## LOC100798544 Inorganic diphosphatase, Glycine max [I1M2J1]

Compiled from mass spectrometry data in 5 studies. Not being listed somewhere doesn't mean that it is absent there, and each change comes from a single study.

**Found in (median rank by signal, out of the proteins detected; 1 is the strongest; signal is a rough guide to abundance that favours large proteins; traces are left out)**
  leaf: rank 330 of 1900 (3 studies, 150 to 500)
  root: rank 800 of 5500 (1 study)
  leaf (Glycine max with Tetranychus urticae): rank 560 of 840 (1 study)